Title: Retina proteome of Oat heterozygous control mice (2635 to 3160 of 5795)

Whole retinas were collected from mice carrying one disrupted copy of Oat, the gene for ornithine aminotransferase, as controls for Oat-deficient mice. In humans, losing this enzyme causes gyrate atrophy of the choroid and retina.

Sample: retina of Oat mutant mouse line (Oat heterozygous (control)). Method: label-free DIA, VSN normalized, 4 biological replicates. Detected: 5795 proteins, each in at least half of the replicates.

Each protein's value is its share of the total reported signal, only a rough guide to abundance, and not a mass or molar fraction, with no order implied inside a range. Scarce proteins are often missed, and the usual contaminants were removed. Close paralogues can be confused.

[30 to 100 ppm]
Delta-1-pyrroline-5-carboxylate dehydrogenase, mitochondrial (Aldh4a1); Trafficking protein particle complex subunit 4 (Trappc4).

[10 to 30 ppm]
Aladin (Aaas); Iron-sulfur clusters transporter ABCB7, mitochondrial (Abcb7); Palmitoyl-protein thioesterase ABHD10, mitochondrial (Abhd10); Monoacylglycerol lipase ABHD6 (Abhd6); Actin-binding LIM protein 1 (Ablim1); Active breakpoint cluster region-related protein (Abr); Acyl-CoA dehydrogenase family member 11 (Acad11); Proteasomal ubiquitin receptor ADRM1 (Adrm1); Adenylosuccinate synthetase isozyme 2 (Adss2).
Arf-GAP with GTPase, ANK repeat and PH domain-containing protein 1 (Agap1); Arf-GAP domain and FG repeat-containing protein 1 (Agfg1); Protein ELYS (Ahctf1); Putative adenosylhomocysteinase 3 (Ahcyl2); AHNAK nucleoprotein (desmoyokin) (Ahnak); Alpha-2-HS-glycoprotein (Ahsg); Adenylate kinase 2, mitochondrial (Ak2); A-kinase anchor protein 12 (Akap12); AKT-interacting protein (Aktip).
Aldehyde dehydrogenase family 16 member A1 (Aldh16a1); N-acetylglucosamine-6-phosphate deacetylase (Amdhd2); Nuclear protein AMMECR1 (Ammecr1); Anaphase-promoting complex subunit 2 (Anapc2); Ankyrin repeat domain-containing protein 17 (Ankrd17); Methylthioribulose-1-phosphate dehydratase (Apip); C->U-editing enzyme APOBEC-2 (Apobec2); RNA helicase aquarius (Aqr); ADP-ribosylation factor GTPase-activating protein 1 (Arfgap1).
Brefeldin A-inhibited guanine nucleotide-exchange protein 2 (Arfgef2); Rho GTPase-activating protein 5 (Arhgap5); Rho guanine nucleotide exchange factor (GEF) 11 (Arhgef11); Rho guanine nucleotide exchange factor 12 (Arhgef12); E3 ubiquitin-protein ligase ARIH2 (Arih2); Protein ARK2N (Ark2n); ADP-ribosylation factor-like protein 2 (Arl2); Armadillo repeat-containing protein 8 (Armc8); Ankyrin repeat and SOCS box protein 6 (Asb6).
Histone chaperone ASF1A (Asf1a); Aspartyl/asparaginyl beta-hydroxylase (Asph); Caytaxin (Atcay); Autophagy-related protein 2 homolog B (Atg2b); Endoplasmic reticulum transmembrane helix translocase (Atp13a1); Calcium-transporting ATPase type 2C member 1 (Atp2c1); BRISC and BRCA1-A complex member 2 (Babam2); BAG family molecular chaperone regulator 1 (Bag1); Bromodomain adjacent to zinc finger domain protein 2B (Baz2b).
BBSome complex member BBS4 (Bbs4); BBSome complex member BBS7 (Bbs7); B-cell receptor-associated protein 31 (Bcap31); 2-oxoisovalerate dehydrogenase subunit alpha, mitochondrial (Bckdha); BET1-like protein (Bet1l); Biorientation of chromosomes in cell division protein 1-like 1 (Bod1l); BLOC-1-related complex subunit 5 (Borcs5); Golgi-resident adenosine 3',5'-bisphosphate 3'-phosphatase (Bpnt2); Bromodomain PHD finger transcription factor (Bptf).
Bromodomain-containing protein 2 (Brd2); Bromodomain-containing protein 8 (Brd8); Carbonic anhydrase-related protein (Ca8); Voltage-dependent calcium channel subunit alpha-2/delta-4 (Cacna2d4); Calmodulin-regulated spectrin-associated protein 1 (Camsap1); Calmodulin-regulated spectrin-associated protein 2 (Camsap2); Adenylyl cyclase-associated protein 2 (Cap2); Caspase-6 (Casp6); 3-oxoacyl-[acyl-carrier-protein] reductase (Cbr4).
E3 SUMO-protein ligase CBX4 (Cbx4); Chromobox protein homolog 5 (Cbx5); Coiled-coil domain-containing protein 126 (Ccdc126); Coiled-coil domain-containing protein 25 (Ccdc25); Coiled-coil domain-containing protein 50 (Ccdc50); Copper chaperone for superoxide dismutase (Ccs); OX-2 membrane glycoprotein (Cd200); Leukocyte surface antigen CD47 (Cd47); Serine/threonine-protein kinase MRCK alpha (Cdc42bpa).
Cyclin-dependent kinase 19 (Cdk19); CUGBP Elav-like family member 3 (Celf3); Ceramide synthase 4 (Cers4); Chromodomain helicase DNA-binding protein 3 (Chd3); Cholesin (Chlsn); Charged multivesicular body protein 2a (Chmp2a); Charged multivesicular body protein 2b (Chmp2b); Charged multivesicular body protein 3 (Chmp3); Calcineurin B homologous protein 1 (Chp1).
Chloride channel CLIC-like protein 1 (Clcc1); ATP-dependent clpX-like chaperone, mitochondrial (Clpx); Clusterin (Clu); CCHC-type zinc finger nucleic acid binding protein (Cnbp); Cyclic nucleotide-gated channel alpha-2 (Cnga2); CCR4-NOT transcription complex subunit 10 (Cnot10); CCR4-NOT transcription complex subunit 2 (Cnot2); Conserved oligomeric Golgi complex subunit 1 (Cog1); Conserved oligomeric Golgi complex subunit 4 (Cog4).
Coilin (Coil); COMM domain-containing protein 2 (Commd2); Oxygen-dependent coproporphyrinogen-III oxidase, mitochondrial (Cpox); Serine/threonine-protein phosphatase CPPED1 (Cpped1); Ciliary rootlet coiled-coil protein 2 (Crocc2); CREB-regulated transcription coactivator 1 (Crtc1); Alpha-crystallin A chain (Cryaa); Beta-crystallin B3 (Crybb3); Casein kinase I isoform delta (Csnk1d).
Casein kinase I isoform gamma-1 (Csnk1g1); Cleavage stimulation factor subunit 2 (Cstf2); CTP synthase 1 (Ctps1); Cathepsin Z (Ctsz); Cytoplasmic tRNA 2-thiolation protein 2 (Ctu2); Spliceosome-associated protein CWC27 homolog (Cwc27); Cytochrome b-245 chaperone 1 (Cybc1); Cholesterol 24-hydroxylase (Cyp46a1); Small ribosomal subunit protein mS29 (Dap3).
DDB1- and CUL4-associated factor 5 (Dcaf5); Netrin receptor DCC (Dcc); DCN1-like protein 5 (Dcun1d5); Decreased expression in renal and prostate cancer protein (Derpc); Dihydroorotate dehydrogenase (quinone), mitochondrial (Dhodh); Dehydrogenase/reductase SDR family member 7B (Dhrs7b); DEAH (Asp-Glu-Ala-His) box polypeptide 38 (Dhx38); Dystrophin (Dmd); DnaJ homolog subfamily A member 3, mitochondrial (Dnaja3).
DnaJ homolog subfamily A member 4 (Dnaja4); DnaJ homolog subfamily B member 12 (Dnajb12); DnaJ homolog subfamily C member 10 (Dnajc10); DnaJ homolog subfamily C member 11 (Dnajc11); 5-hydroxymethyl-dUMP N-hydrolase (Dnph1); Dedicator of cytokinesis protein 4 (Dock4); Dedicator of cytokinesis protein 9 (Dock9); Dolichyldiphosphatase 1 (Dolpp1); Zinc finger protein neuro-d4 (Dpf1).
Protein C-mannosyl-transferase DPY19L1 (Dpy19l1); D-aminoacyl-tRNA deacylase 1 (Dtd1); tRNA-dihydrouridine(20) synthase [NAD(P)+]-like (Dus2); Deoxyuridine 5'-triphosphate nucleotidohydrolase (Dut); Transcription factor COE3 (Ebf3); Delta(3,5)-Delta(2,4)-dienoyl-CoA isomerase, mitochondrial (Ech1); Ephrin-B1 (Efnb1); EH domain-binding protein 1 (Ehbp1); EH domain-containing protein 4 (Ehd4).
Histone-lysine N-methyltransferase EHMT1 (Ehmt1); Histone-lysine N-methyltransferase EHMT2 (Ehmt2); Eukaryotic translation initiation factor 2B, subunit 3 (Eif2b3); Eukaryotic translation initiation factor 3 subunit M (Eif3m); Zinc phosphodiesterase ELAC protein 2 (Elac2); Very long chain fatty acid elongase 4 (Elovl4); Elongator complex protein 4 (Elp4); Endoplasmic reticulum membrane protein complex subunit 7 (Emc7); Echinoderm microtubule-associated protein-like 2 (Eml2).
Endonuclease G, mitochondrial (Endog); Alpha-endosulfine (Ensa); Band 4.1-like protein 1 (Epb41l1); Epsin-2 (Epn2); Endoplasmic reticulum aminopeptidase 1 (Erap1); ERC protein 2 (Erc2); Endoplasmic reticulum metallopeptidase 1 (Ermp1); ERO1-like protein alpha (Ero1a); Electron transfer flavoprotein-ubiquinone oxidoreductase, mitochondrial (Etfdh).
Exosome complex component RRP41 (Exosc4); Exosome complex exonuclease RRP42 (Exosc7); F-box only protein 2 (Fbxo2); FYVE, RhoGEF and PH domain-containing protein 4 (Fgd4); FK506-binding protein 15 (Fkbp15); Flotillin-2 (Flot2); FERM domain-containing protein 4A (Frmd4a); Frataxin, mitochondrial (Fxn); Glutamate decarboxylase 1 (Gad1).
Cyclin-G-associated kinase (Gak); Glutamate--cysteine ligase catalytic subunit (Gclc); Glutamate--cysteine ligase regulatory subunit (Gclm); Glycerophosphodiester phosphodiesterase 1 (Gde1); Geranylgeranyl pyrophosphate synthase (Ggps1); Glutaredoxin-1 (Glrx); Predicted gene 42715 (Gm42715); Glucocorticoid modulatory element-binding protein 2 (Gmeb2); Guanine nucleotide-binding protein G(I)/G(S)/G(O) subunit gamma-4 (Gng4).
N-acetylglucosamine-6-sulfatase (Gns); Golgin subfamily A member 3 (Golga3); Golgi-associated PDZ and coiled-coil motif-containing protein (Gopc); GPI-anchor transamidase component GPAA1 (Gpaa1); GPALPP motifs-containing protein 1 (Gpalpp1); Glycerol-3-phosphate dehydrogenase, mitochondrial (Gpd2); Glutamate receptor 2 (Gria2); Glutamate receptor-interacting protein 1 (Grip1); Metabotropic glutamate receptor 6 (Grm6).
GrpE protein homolog 1, mitochondrial (Grpel1); G-rich sequence factor 1 (Grsf1); Maleylacetoacetate isomerase (Gstz1); General transcription factor IIE subunit 1 (Gtf2e1); General transcription factor 3C polypeptide 2 (Gtf3c2); Guanylate cyclase 1, soluble, alpha 2 (Gucy1a2); Histone H2A type 2-B (H2ac21); Holocytochrome c-type synthase (Hccs); HEAT repeat-containing protein 5B (Heatr5b).
3-hydroxyisobutyryl-CoA hydrolase, mitochondrial (Hibch); Adenosine 5'-monophosphoramidase HINT2 (Hint2); Huntingtin-interacting protein 1-related protein (Hip1r); Hexokinase-2 (Hk2); Hippocalcin-like protein 4 (Hpcal4); Histone PARylation factor 1 (Hpf1); Serine protease HTRA2, mitochondrial (Htra2); Huntingtin (Htt); Huntingtin-interacting protein K (Hypk).
Immediate early response 3-interacting protein 1 (Ier3ip1); Intraflagellar transport protein 25 homolog (Ift25); Immunoglobulin superfamily member 11 (Igsf11); Type II inositol 3,4-bisphosphate 4-phosphatase (Inpp4b); Integrator complex subunit 11 (Ints11); Integrator complex subunit 4 (Ints4); Integrator complex subunit 6 (Ints6); Importin-13 (Ipo13); Isochorismatase domain-containing protein 2A (Isoc2a).
Inositol-tetrakisphosphate 1-kinase (Itpk1); Potassium voltage-gated channel subfamily V member 2 (Kcnv2); BTB/POZ domain-containing protein KCTD8 (Kctd8); Lysine-specific demethylase 4B (Kdm4b); Kinesin-like protein KIF14 (Kif14); DNA/RNA-binding protein KIN17 (Kin); Importin subunit alpha-3 (Kpna4); Neural cell adhesion molecule L1 (L1cam); Lactamase, beta-like 1 (Lactbl1).
Laminin subunit gamma-1 (Lamc1); Ragulator complex protein LAMTOR1 (Lamtor1); La-related protein 4 (Larp4); LEM domain-containing protein 2 (Lemd2); Leucine-rich repeat and immunoglobulin-like domain-containing nogo receptor-interacting protein 3 (Lingo3); Endoplasmic reticulum junction formation protein lunapark (Lnpk); Protein LSM12 (Lsm12); Lanosterol synthase (Lss); Lysosomal-trafficking regulator (Lyst).
Mitotic spindle assembly checkpoint protein MAD1 (Mad1l1); Membrane-associated guanylate kinase, WW and PDZ domain-containing protein 1 (Magi1); Mesencephalic astrocyte-derived neurotrophic factor (Manf); Microtubule-associated protein 1 light chain 3 alpha (Map1lc3a); Dual specificity mitogen-activated protein kinase kinase 2 (Map2k2); Mitogen-activated protein kinase kinase kinase kinase 4 (Map4k4); Mitogen-activated protein kinase kinase kinase kinase 5 (Map4k5); Serine/threonine-protein kinase MARK2 (Mark2); Malonyl-CoA-acyl carrier protein transacylase, mitochondrial (Mcat).
Methylcrotonoyl-CoA carboxylase subunit alpha, mitochondrial (Mccc1); Methylcrotonoyl-CoA carboxylase beta chain, mitochondrial (Mccc2); Malignant T-cell-amplified sequence 1 (Mcts1); Enoyl-[acyl-carrier-protein] reductase, mitochondrial (Mecr); N(6)-adenosine-methyltransferase non-catalytic subunit METTL14 (Mettl14); N(6)-adenosine-methyltransferase catalytic subunit METTL3 (Mettl3); Microfibrillar-associated protein 1A (Mfap1a); Monoglyceride lipase (Mgll); Melanoma inhibitory activity protein 2 (Mia2).
Calcium uptake protein 1, mitochondrial (Micu1); Multiple myeloma tumor-associated protein 2 homolog (Mmtag2); MOB kinase activator 1B (Mob1b); Adenylyltransferase and sulfurtransferase MOCS3 (Mocs3); MAGUK p55 subfamily member 4 (Mpp4); Small ribosomal subunit protein mS34 (Mrps34); Ribosome-recycling factor, mitochondrial (Mrrf); Microtubule cross-linking factor 1 (Mtcl1); Monofunctional C1-tetrahydrofolate synthase, mitochondrial (Mthfd1l).
Phosphatidylinositol-3,5-bisphosphate 3-phosphatase MTMR2 (Mtmr2); Phosphatidylinositol-3-phosphate phosphatase MTMR7 (Mtmr7); Methionine synthase (Mtr); Diphosphomevalonate decarboxylase (Mvd); c-Myc-binding protein (Mycbp); E3 ubiquitin-protein ligase MYCBP2 (Mycbp2); Myoferlin (Myof); N-alpha-acetyltransferase 30 (Naa30); N-alpha-acetyltransferase 35, NatC auxiliary subunit (Naa35).
N-acetyl-D-glucosamine kinase (Nagk); RNA cytidine acetyltransferase (Nat10); Nuclear cap-binding protein subunit 3 (Ncbp3); NADH dehydrogenase [ubiquinone] 1 alpha subcomplex subunit 11 (Ndufa11); NADH dehydrogenase [ubiquinone] 1 alpha subcomplex subunit 3 (Ndufa3); NADH dehydrogenase [ubiquinone] 1 alpha subcomplex subunit 5 (Ndufa5); NADH dehydrogenase [ubiquinone] 1 alpha subcomplex subunit 7 (Ndufa7); NADH dehydrogenase [ubiquinone] 1 beta subcomplex subunit 9 (Ndufb9); NADH dehydrogenase [ubiquinone] iron-sulfur protein 5 (Ndufs5).
NADH dehydrogenase [ubiquinone] iron-sulfur protein 6, mitochondrial (Ndufs6); Nectin-2 (Nectin2); Neurofibromin (Nf1); Cysteine desulfurase (Nfs1); NFU1 iron-sulfur cluster scaffold homolog, mitochondrial (Nfu1); Nuclear transcription factor Y subunit gamma (Nfyc); Tumor necrosis factor receptor superfamily member 16 (Ngfr); H/ACA ribonucleoprotein complex subunit 2 (Nhp2); Protein Niban 2 (Niban2).
Ninein-like protein (Ninl); Protein NipSnap homolog 3B (Nipsnap3b); NAD(P) transhydrogenase, mitochondrial (Nnt); Polynucleotide 5'-hydroxyl-kinase NOL9 (Nol9); Nitric oxide synthase-interacting protein (Nosip); Ribosyldihydronicotinamide dehydrogenase [quinone] (Nqo2); Nurim (Nrm); Sterol-4-alpha-carboxylate 3-dehydrogenase, decarboxylating (Nsdhl); NudC domain-containing protein 2 (Nudcd2).
Diphosphoinositol polyphosphate phosphohydrolase 2 (Nudt4); FMR1-interacting protein NUFIP2 (Nufip2); Nucleoporin NUP188 (Nup188); Nucleoporin Nup43 (Nup43); Nuclear pore complex protein Nup88 (Nup88); ADP-ribose glycohydrolase OARD1 (Oard1); Inositol polyphosphate 5-phosphatase OCRL (Ocrl); Protein odr-4 homolog (Odr4); Short-wave-sensitive opsin 1 (Opn1sw).
Oxysterol-binding protein-related protein 10 (Osbpl10); Oxysterol-binding protein-related protein 1 (Osbpl1a); Oxysterol-binding protein-related protein 8 (Osbpl8); Oxysterol-binding protein-related protein 9 (Osbpl9); Deubiquitinase OTUD6B (Otud6b); Serine/threonine-protein kinase PAK 1 (Pak1); Poly(A) polymerase alpha (Papola); Alpha-parvin (Parva); PAX3- and PAX7-binding protein 1 (Paxbp1).
Propionyl-CoA carboxylase beta chain, mitochondrial (Pccb); PCI domain-containing protein 2 (Pcid2); Pecanex-like protein 3 (Pcnx3); PDZ and LIM domain protein 3 (Pdlim3); [Pyruvate dehydrogenase [acetyl-transferring]]-phosphatase 1, mitochondrial (Pdp1); Peflin (Pef1); Peroxisomal ATPase PEX6 (Pex6); Prefoldin subunit 4 (Pfdn4); Polyhomeotic-like protein 2 (Phc2).
Lysine-specific demethylase PHF2 (Phf2); PHD finger protein 24 (Phf24); PHD finger-like domain-containing protein 5A (Phf5a); GPI-anchor transamidase component PIGT (Pigt); GPI-anchor transamidase component PIGU (Pigu); Phosphoinositide 3-kinase regulatory subunit 4 (Pik3r4); Phosphatidylinositol 5-phosphate 4-kinase type-2 alpha (Pip4k2a); Phosphatidylinositol 4-phosphate 5-kinase type-1 gamma (Pip5k1c); PITH domain-containing protein 1 (Pithd1).
1-phosphatidylinositol 4,5-bisphosphate phosphodiesterase gamma-1 (Plcg1); Pleckstrin homology domain-containing family B member 1 (Plekhb1); Plasminogen receptor (KT) (Plgrkt); Phospholipid phosphatase 3 (Plpp3); Plastin-3 (Pls3); Plexin-A4 (Plxna4); Plexin-B1 (Plxnb1); Polyamine-modulated factor 1-binding protein 1 (Pmfbp1); Phosphomevalonate kinase (Pmvk).
Patatin-like phospholipase domain-containing protein 6 (Pnpla6); Podocalyxin-like protein 2 (Podxl2); GDP-fucose protein O-fucosyltransferase 2 (Pofut2); DNA polymerase beta (Polb); DNA polymerase delta subunit 2 (Pold2); DNA-directed RNA polymerase II subunit RPB7 (Polr2g); DNA-directed RNA polymerases I, II, and III subunit RPABC3 (Polr2h); Liprin-alpha-3 (Ppfia3); Peptidyl-prolyl cis-trans isomerase G (Ppig).
Protein phosphatase 1D (Ppm1d); Protein phosphatase 1F (Ppm1f); Protoporphyrinogen oxidase (Ppox); Serine/threonine-protein phosphatase 1 regulatory subunit 10 (Ppp1r10); Serine/threonine-protein phosphatase 2A 55 kDa regulatory subunit B beta isoform (Ppp2r2b); Serine/threonine-protein phosphatase 2B catalytic subunit gamma isoform (Ppp3cc); Serine/threonine-protein phosphatase 6 catalytic subunit (Ppp6c); Palmitoyl-protein thioesterase 1 (Ppt1); 5'-AMP-activated protein kinase catalytic subunit alpha-1 (Prkaa1).
Protein kinase C epsilon type (Prkce); Pre-mRNA-splicing factor 38A (Prpf38a); Phosphoribosyl pyrophosphate synthase-associated protein 1 (Prpsap1); Paired mesoderm homeobox protein 1 (Prrx1); Prostamide/prostaglandin F synthase (Prxl2b); N-acetyltaurine hydrolase (Pter); Prostaglandin reductase 2 (Ptgr2); Protein tyrosine phosphatase type IVA 1 (Ptp4a1); Tyrosine-protein phosphatase non-receptor type 1 (Ptpn1).
Receptor-type tyrosine-protein phosphatase F (Ptprf); Receptor-type tyrosine-protein phosphatase S (Ptprs); 6-pyruvoyl tetrahydrobiopterin synthase (Pts); Pumilio homolog 1 (Pum1); Pumilio homolog 2 (Pum2); Purine-rich element-binding protein gamma (Purg); Pseudouridylate synthase 7 homolog (Pus7); PWWP domain-containing protein 2A (Pwwp2a); Ester hydrolase C11orf54 homolog (Q91V76).
Transcriptional regulator QRICH1 (Qrich1); Glutamyl-tRNA(Gln) amidotransferase subunit A, mitochondrial (Qrsl1); Ras-related protein Rab-12 (Rab12); Ras-related protein Rab-27B (Rab27b); Ras-related protein Rab-39B (Rab39b); Ras-related protein Rab-5B (Rab5b); Ras-related protein Rab-9A (Rab9a); Rab GTPase-binding effector protein 1 (Rabep1); Geranylgeranyl transferase type-2 subunit beta (Rabggtb).
Ras-related C3 botulinum toxin substrate 3 (Rac3); UV excision repair protein RAD23 homolog A (Rad23a); Ras-related protein Rap-1b (Rap1b); Ras-specific guanine nucleotide-releasing factor 2 (Rasgrf2); Retinal homeobox protein Rx (Rax); RNA binding protein fox-1 homolog 1 (Rbfox1); Pre-mRNA-splicing factor RBM22 (Rbm22); RNA-binding motif protein, X chromosome (Rbmx); REST corepressor 3 (Rcor3).
Retinol dehydrogenase 11 (Rdh11); Receptor expression-enhancing protein 1 (Reep1); Receptor expression-enhancing protein 2 (Reep2); RalBP1-associated Eps domain-containing protein 1 (Reps1); Regulator of G-protein signaling 7 (Rgs7); Regulating synaptic membrane exocytosis protein 1 (Rims1); E3 ubiquitin-protein ligase RNF14 (Rnf14); E3 ubiquitin-protein ligase RING2 (Rnf2); Nuclear receptor ROR-beta (Rorb).
Oxygen-regulated protein 1 (Rp1); Ribosomal protein eL22-like 1 (Rpl22l1); Regulation of nuclear pre-mRNA domain-containing protein 1A (Rprd1a); Ribosomal protein S6 kinase alpha-3 (Rps6ka3); Ribosomal protein S6 kinase alpha-4 (Rps6ka4); Ribosomal RNA processing protein 1 homolog B (Rrp1b); Lysine-specific demethylase 9 (Rsbn1); Protein SAAL1 (Saal1); Histone deacetylase complex subunit SAP18 (Sap18).
SR-related CTD-associated factor 11 (Scaf11); Selenocysteine lyase (Scly); Signal peptidase complex catalytic subunit SEC11C (Sec11c); Protein transport protein Sec24A (Sec24a); Protein transport protein Sec61 subunit alpha isoform 1 (Sec61a1); Sentrin-specific protease 7 (Senp7); Splicing factor 3A subunit 2 (Sf3a2); Sphingosine-1-phosphate lyase 1 (Sgpl1); Endophilin-B1 (Sh3glb1).
SH3 and PX domain-containing protein 2B (Sh3pxd2b); Vesicular glutamate transporter 1 (Slc17a7); Neutral amino acid transporter A (Slc1a4); Mitochondrial dicarboxylate carrier (Slc25a10); Electrogenic aspartate/glutamate antiporter SLC25A13, mitochondrial (Slc25a13); Mitochondrial carnitine/acylcarnitine carrier protein (Slc25a20); Sodium-driven chloride bicarbonate exchanger (Slc4a10); Sodium/hydrogen exchanger 6 (Slc9a6); SWI/SNF complex subunit SMARCC1 (Smarcc1).
Vacuolar-sorting protein SNF8 (Snf8); Sorting nexin-17 (Snx17); Sorting nexin-18 (Snx18); Sortilin-related receptor (Sorl1); C-Jun-amino-terminal kinase-interacting protein 4 (Spag9); SPARC (Sparc); Spastin (Spast); SPRY domain-containing protein 7 (Spryd7); Single-stranded DNA-binding protein, mitochondrial (Ssbp1).
RNA polymerase II subunit A C-terminal domain phosphatase SSU72 (Ssu72); STAM-binding protein (Stambp); STING ER exit protein (Steep1); Stromal interaction molecule 1 (Stim1); Stathmin (Stmn1); CST complex subunit STN1 (Stn1); Succinate--CoA ligase [GDP-forming] subunit beta, mitochondrial (Suclg2); Small ubiquitin-related modifier 1 (Sumo1); Synapse-associated protein 1 (Syap1).
Synapsin-2 (Syn2); Threonine--tRNA ligase 2, cytoplasmic (Tars3); Tax1-binding protein 3 (Tax1bp3); TBC1 domain family member 13 (Tbc1d13); FAST kinase domain-containing protein 4 (Tbrg4); G/T mismatch-specific thymine DNA glycosylase (Tdg); Transcription factor A, mitochondrial (Tfam); Dimethyladenosine transferase 2, mitochondrial (Tfb2m); Transforming growth factor beta-2 proprotein (Tgfb2).
THO complex subunit 3 (Thoc3); THO complex subunit 5 homolog (Thoc5); Thrombospondin type-1 domain-containing protein 7A (Thsd7a); Cytotoxic granule associated RNA binding protein TIA1 (Tia1); Mitochondrial import inner membrane translocase subunit Tim29 (Timm29); Transmembrane emp24 domain-containing protein 2 (Tmed2); Voltage-gated monoatomic cation channel TMEM109 (Tmem109); Transmembrane protein 237 (Tmem237); Transmembrane protein 65 (Tmem65).
Mitochondrial import receptor subunit TOM34 (Tomm34); EKC/KEOPS complex subunit Tprkb (Tprkb); TRAF-type zinc finger domain-containing protein 1 (Trafd1); Trafficking protein particle complex subunit 11 (Trappc11); Trafficking protein particle complex subunit 12 (Trappc12); Trafficking protein particle complex subunit 2 (Trappc2); Trafficking protein particle complex subunit 9 (Trappc9); E3 ubiquitin/ISG15 ligase TRIM25 (Trim25); Tuberin (Tsc2).
Elongation factor Ts, mitochondrial (Tsfm); Tetraspanin-15 (Tspan15); Pre-rRNA-processing protein TSR2 homolog (Tsr2); U5 small nuclear ribonucleoprotein TSSC4 (Tssc4); E3 ubiquitin-protein ligase TTC3 (Ttc3); Gamma-tubulin complex component 2 (Tubgcp2); UDP-N-acetylhexosamine pyrophosphorylase (Uap1); Ubiquitin-associated protein 2 (Ubap2); Ubiquitin-conjugating enzyme E2 G1 (Ube2g1).
Ubiquitin-conjugating enzyme E2 R2 (Ube2r2); Ubiquitin conjugation factor E4 A (Ube4a); Ubiquitin-like protein 4A (Ubl4a); Ubiquilin-4 (Ubqln4); E3 ubiquitin-protein ligase UBR3 (Ubr3); Ubiquitin domain-containing protein 1 (Ubtd1); UBX domain-containing protein 4 (Ubxn4); Uridine-cytidine kinase-like 1 (Uckl1); Uracil phosphoribosyltransferase homolog (Uprt).
Cytochrome b-c1 complex subunit 6, mitochondrial (Uqcrh); Ubiquitin carboxyl-terminal hydrolase 19 (Usp19); Ubiquitin carboxyl-terminal hydrolase 34 (Usp34); Vascular endothelial zinc finger 1 (Vezf1); Spermatogenesis-defective protein 39 homolog (Vipas39); Vitamin K epoxide reductase complex subunit 1-like protein 1 (Vkorc1l1); Vacuolar protein sorting 13D (Vps13d); Vacuolar protein sorting-associated protein 16 homolog (Vps16); Vacuolar protein sorting-associated protein 18 homolog (Vps18).
Vacuolar protein sorting-associated protein 33A (Vps33a); Vacuolar protein sorting-associated protein 37A (Vps37a); Vacuolar protein sorting-associated protein 37C (Vps37c); Syndetin (Vps50); Vacuolar protein sorting-associated protein 52 homolog (Vps52); Vacuolar protein sorting-associated protein 53 homolog (Vps53); WASH complex subunit 4 (Washc4); Actin nucleation-promoting factor WASL (Wasl); WD repeat domain 17 (Wdr17).
WD repeat-containing protein 47 (Wdr47); WD repeat-containing protein 5 (Wdr5); WD repeat-containing protein 82 (Wdr82); Serine/threonine-protein kinase WNK2 (Wnk2); WW domain-containing oxidoreductase (Wwox); ATP-dependent zinc metalloprotease YME1L1 (Yme1l1); Zinc finger CCCH domain-containing protein 14 (Zc3h14); Zinc finger CCCH domain-containing protein 15 (Zc3h15); Zinc finger CCCH domain-containing protein 4 (Zc3h4).
Palmitoyltransferase ZDHHC17 (Zdhhc17); Zinc finger protein 444 (Zfp444); MCG140111, isoform CRA_c (Zfp512b); RIKEN cDNA 9030612M13 (Zfp871); Zinc finger X-chromosomal protein (Zfx); CAAX prenyl protease 1 homolog (Zmpste24); Zinc finger MYM-type protein 4 (Zmym4); Zinc finger protein 346 (Znf346); Zinc finger protein 428 (Znf428).
Cytoplasmic 60S subunit biogenesis factor ZNF622 (Znf622); Zinc finger ZZ-type and EF-hand domain-containing protein 1 (Zzef1).